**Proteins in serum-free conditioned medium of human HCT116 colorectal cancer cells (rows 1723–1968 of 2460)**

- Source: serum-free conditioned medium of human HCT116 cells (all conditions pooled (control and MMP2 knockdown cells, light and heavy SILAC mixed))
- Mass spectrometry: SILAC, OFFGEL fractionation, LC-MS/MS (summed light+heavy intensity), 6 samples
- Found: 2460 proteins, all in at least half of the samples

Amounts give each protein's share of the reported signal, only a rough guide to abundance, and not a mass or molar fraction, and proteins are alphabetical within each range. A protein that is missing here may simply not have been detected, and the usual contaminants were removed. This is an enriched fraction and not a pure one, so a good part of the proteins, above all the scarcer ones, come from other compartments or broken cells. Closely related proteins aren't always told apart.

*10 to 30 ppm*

| Gene name | Usual location |
| --- | --- |
| AARSD1 | cytoplasm |
| ADGRE5 | cell membrane and secreted |
| ADI1 | cytoplasm and nucleus |
| ALDH18A1 | mitochondrion |
| AP1M1 | Golgi and cytoplasmic vesicle |
| ARHGAP12 |  |
| ATOX1 |  |
| B3GNT3 | Golgi |
| BCAT2 | mitochondrion |
| BLM | nucleus |
| BRD2 | nucleus and chromosome |
| CA13 |  |
| CASP6 | cytoplasm and nucleus |
| CDC40 | nucleus |
| CELSR2 | cell membrane |
| CEMIP | nucleus and cytoplasm |
| CHMP4B | cytoplasm and cytosol |
| CLTB | cytoplasmic vesicle membrane and membrane |
| CTSC | lysosome |
| CXADR | cell membrane and basolateral cell membrane |
| DNAJC7 | cytoplasm and nucleus |
| DPP7 | lysosome and cytoplasmic vesicle |
| ECPAS | endoplasmic reticulum and endosome |
| EDC4 | cytoplasm and p-body |
| EFHD2 | membrane raft |
| EGFR | cell membrane and endoplasmic reticulum |
| EIF4G2 |  |
| EPHB2 | cell membrane and cell projection |
| EREG | secreted and extracellular space |
| FHL2 | cytoplasm and nucleus |
| FUBP1 | nucleus |
| GMPPB | cytoplasm |
| GMPR |  |
| GNS | lysosome |
| GOLGB1 | Golgi |
| GTF2I | cytoplasm and nucleus |
| HAPLN3 | secreted and extracellular space |
| HGS | cytoplasm and early endosome membrane |
| HNRNPUL2 | nucleus |
| HPCAL1/HPCA | membrane |
| HPF1 | chromosome and nucleus |
| HS6ST1 | membrane |
| ILKAP | cytoplasm |
| IMPDH1 | cytoplasm and nucleus |
| IST1 | cytoplasmic vesicle and cytoplasm |
| KHSRP | nucleus and cytoplasm |
| KIFBP | cytoplasm and cytoskeleton |
| KPNA2 | cytoplasm and nucleus |
| KYAT3 |  |
| LFNG | Golgi |
| LIMA1 | cytoplasm and cell junction |
| LIPH | secreted and cell membrane |
| LPP | nucleus and cytoplasm |
| LRPAP1 | rough endoplasmic reticulum lumen and endoplasmic reticulum |
| LRRC20 |  |
| MACF1 | cytoplasm and cytoskeleton |
| MAGEB2 |  |
| METRN | secreted |
| MTA1 | nucleus and cytoplasm |
| NAPRT | cytoplasm and cytosol |
| NDRG2 | cytoplasm and perinuclear region |
| NECTIN1 | cell membrane and cell junction |
| NGFR | cell membrane and cytoplasm |
| NOP16 | nucleus and nucleolus |
| NOP56 | nucleus and nucleolus |
| NOTCH2 | cell membrane and nucleus |
| NOTUM | secreted |
| OAT | mitochondrion |
| PABPN1/BCL2L2 | nucleus and cytoplasm |
| PBDC1 |  |
| PDXP | cytoplasm and cytosol |
| PICALM | cell membrane and membrane |
| PMM2 | cytoplasm |
| PRP4K | nucleus and chromosome |
| PTGR2 | cytoplasm |
| PTK2 | cell junction and focal adhesion |
| PUS7 | nucleus |
| PXN | cytoplasm and cytoskeleton |
| RAB5C | cell membrane and early endosome membrane |
| RAD21 | nucleus and chromosome |
| RANBP9 | cytoplasm and nucleus |
| RAP1GDS1 | cytoplasm and cytosol |
| RBM10 | nucleus |
| RBM39 | nucleus |
| RBPJ | nucleus and cytoplasm |
| RIDA | cytoplasm and nucleus |
| RMDN3 | mitochondrion and cytoplasm |
| RNF2 | nucleus and cytoplasm |
| RPL14 | cytoplasm |
| RPL35A | cytoplasm |
| RRM2B | cytoplasm and nucleus |
| RRP15 |  |
| RTN4RL1 | cell membrane and membrane raft |
| RWDD1 |  |
| SETD3 | cytoplasm and nucleus |
| SH3KBP1 | cytoplasm and cytoskeleton |
| SHPK | cytoplasm |
| SMC4 | nucleus and cytoplasm |
| SNW1 | nucleus |
| SPIN1/SPIN3 | nucleus and nucleolus |
| SRP72 | cytoplasm and endoplasmic reticulum |
| SRPK1 | cytoplasm and nucleus |
| SSU72 | nucleus and cytoplasm |
| TOM1L1 | Golgi and endosome membrane |
| TPST1 | Golgi |
| TRMT1 | mitochondrion and nucleus |
| TUBB4A | cytoplasm and cytoskeleton |
| TXLNG | nucleus and cytoplasm |
| ULBP3 | cell membrane |
| UNG | mitochondrion and nucleus |
| USP10 | cytoplasm and nucleus |
| USP11 | nucleus and cytoplasm |
| WTAP | nucleus and nucleoplasm |
| ZC3H14 | nucleus and cytoplasm |
| ZC3HC1 | nucleus |
| ZFR | nucleus and cytoplasm |

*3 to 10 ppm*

| Gene name | Usual location |
| --- | --- |
| ABCF1 | cytoplasm and nucleus |
| ABHD14A | cytoplasm and membrane |
| ACVR1B | cell membrane |
| AK3 | mitochondrion |
| AK6 | cytoplasm and nucleus |
| ANKMY2 | cell projection and cilium |
| ASH2L | nucleus |
| ASPH | endoplasmic reticulum and sarcoplasmic reticulum membrane |
| ATP5F1A | mitochondrion and cell membrane |
| ATXN10 | cytoplasm and perinuclear region |
| BAIAP2L1 | cytoplasm and cytoskeleton |
| BRIX1 | nucleus and nucleolus |
| CAMK2D | cell membrane and sarcolemma |
| CASP7 | cytoplasm and cytosol |
| CASP8 | cytoplasm and nucleus |
| CDC73 | nucleus |
| CEP55 | cytoplasm and cytoskeleton |
| CGREF1 | secreted |
| CHERP | cytoplasm and perinuclear region |
| CMAS | nucleus |
| CNTNAP3B/CNTNAP3 | membrane |
| COMMD9 | nucleus and cytoplasmic vesicle |
| CPNE1 | nucleus and cytoplasm |
| CPSF7 | nucleus and cytoplasm |
| CSTF3 | nucleus |
| CYB5R2 |  |
| DCAF1 | cytoplasm and nucleus |
| DDX39A | nucleus and cytoplasm |
| DST | cytoplasm and cytoskeleton |
| DYNC1LI1 | cytoplasm and chromosome |
| EIF2AK2 | cytoplasm and nucleus |
| EIF4E2 | cytoplasm and p-body |
| EPN1 | cytoplasm and cell membrane |
| ESF1 | nucleus and nucleolus |
| EXT1 | Golgi and endoplasmic reticulum |
| FLII | nucleus and cytoplasm |
| FZD6 | membrane and cell membrane |
| GAL | secreted |
| GALNT12 | Golgi |
| GCLM |  |
| GCNT1 | Golgi |
| GIGYF2 |  |
| GINS2 | nucleus and chromosome |
| GLB1 | lysosome and cytoplasm |
| GLCE | Golgi |
| GLTP | cytoplasm |
| GOLGA3 | cytoplasm and Golgi |
| GPHN | postsynaptic cell membrane and cell membrane |
| GRWD1 | nucleus and nucleolus |
| GSTK1 | peroxisome |
| GTSF1 | cytoplasm |
| HDHD2 |  |
| HDLBP | cytoplasm and nucleus |
| HIP1R | cytoplasm and perinuclear region |
| HMGN2/HMGN3 | nucleus and cytoplasm |
| HSD17B10 | mitochondrion |
| HUWE1 | cytoplasm and nucleus |
| IGF2BP3 | nucleus and cytoplasm |
| IL27RA | membrane |
| INTS14 | nucleus |
| ITFG1 | secreted and membrane |
| KLK5 | secreted |
| KPNA6 |  |
| LTBP1 | secreted and extracellular space |
| MAGI1 | cell junction and tight junction |
| MAPK14 | cytoplasm and nucleus |
| MDC1 | nucleus and chromosome |
| MORF4L1 | nucleus |
| MPI | cytoplasm |
| MPST | cytoplasm and mitochondrion |
| MTHFS | cytoplasm |
| MYH10 | cell projection and lamellipodium |
| MYO6 | Golgi and nucleus |
| NAXD | mitochondrion |
| NEK9 | cytoplasm and nucleus |
| NHP2 | nucleus and nucleolus |
| NOL11 | nucleus and nucleolus |
| OLFM2 | secreted and synapse |
| OXCT1 | mitochondrion |
| PDLIM7 | cytoplasm and cytoskeleton |
| PKP3 | nucleus and cell junction |
| PLBD2 | lysosome |
| POLR2J/POLR2J3/POLR2J2 | nucleus |
| PPCS |  |
| PPP1R8 | nucleus and cytoplasm |
| PPP2R5D/PPP2R5C | cytoplasm and nucleus |
| PPP4C | cytoplasm and nucleus |
| PRKAR2A | cytoplasm and cell membrane |
| PTRHD1 |  |
| RABGGTA |  |
| RBM12 | nucleus |
| RBM17 | nucleus |
| REPS1 | membrane and clathrin-coated pit |
| ROCK2 | cytoplasm and cell membrane |
| RPL13A/RPL13AP3 | cytoplasm |
| RPL18 | cytoplasm and cytosol |
| RPS6KA3 | nucleus and cytoplasm |
| RSF1 | nucleus |
| S100A14 | cytoplasm |
| SDF2 | secreted |
| SEMA3B | secreted and endoplasmic reticulum |
| SEMA6B | cell membrane |
| SGCE | cell membrane and sarcolemma |
| SKIC8 | nucleus and cytoplasm |
| SMARCA5 | nucleus and chromosome |
| SRA1 | nucleus and cytoplasm |
| SRPX2 | secreted and cytoplasm |
| STAM | cytoplasm and early endosome membrane |
| SULF2 | endoplasmic reticulum and Golgi |
| SWAP70 | cytoplasm and cell membrane |
| TERF2 | nucleus and chromosome |
| TGFB2 | secreted and extracellular space |
| TMSB4X | cytoplasm and cytoskeleton |
| TNIK | nucleus and cytoplasm |
| TPMT | cytoplasm |
| TRIR |  |
| TXLNA |  |
| TXNDC16 | secreted and endoplasmic reticulum |
| UBAP2L | nucleus and chromosome |
| UBE2E2/UBE2E3/UBE2E1 |  |
| UBE3A | cytoplasm and nucleus |
| UCHL5 | cytoplasm and nucleus |
| UTP25 | nucleus and nucleolus |
| VIRMA | nucleus and nucleoplasm |
| VPS25 | cytoplasm and endosome membrane |
| WDR43 | nucleus and nucleolus |
| XPO7 | cytoplasm and nucleus |
| YES1 | cell membrane and cytoplasm |
| ZNF428 |  |
| ZNRD2 | cytoplasm |